Title: UFE1 (Syntaxin UFE1) in Saccharomyces cerevisiae [P41834]

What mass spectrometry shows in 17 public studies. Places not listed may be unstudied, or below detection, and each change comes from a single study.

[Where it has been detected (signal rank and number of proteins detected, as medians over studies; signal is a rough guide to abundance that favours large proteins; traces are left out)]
  cultured cells | rank 2400 of 3700 (15 studies, middle half 2200 to 2600)

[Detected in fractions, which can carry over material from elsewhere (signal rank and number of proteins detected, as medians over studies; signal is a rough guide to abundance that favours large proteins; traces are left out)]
  cultured cells, 6,000 g pellet | rank 1200 of 4000 (1 study)

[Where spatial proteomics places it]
  endoplasmic reticulum | yeast cells

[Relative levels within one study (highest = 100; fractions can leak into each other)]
  fractions of cultured cells: ER membranes, Rtn1 immunoisolation 100, carbonate-washed membranes 21, crude membranes 12, whole 8
  fractions of cultured cells: 6,000 g pellet 100, 3,000 g pellet 93, 1,000 g pellet 87, 12,000 g pellet 52, down to 24,000 g pellet 15

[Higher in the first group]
  wild-type Saccharomyces cerevisiae cells grown in SCD medium | tunicamycin (4 h) vs untreated | 2.1× (n=4)
  whole-cell homogenate of Saccharomyces cerevisiae (strain SSY122) cells grown in SCD medium | 8 mM DTT (2 h) vs untreated | 1.6× (n=3)
  whole-cell homogenate of Saccharomyces cerevisiae (strain SSY122) cells grown in SCD medium | 2 ug/ml tunicamycin (3 h) vs untreated | 1.6× (n=3)
  whole cells of Saccharomyces cerevisiae strain BY4741 | oleate vs glucose as carbon source | 3.2× (n=4)

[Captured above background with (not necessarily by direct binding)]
  streptavidin pull-downs from biotin-labelled Saccharomyces cerevisiae cells treated with rapamycin (200 ng/ml, 30 min) | TurboID-V5-Rts3 vs TurboID-V5-Envy | 2× (n=3)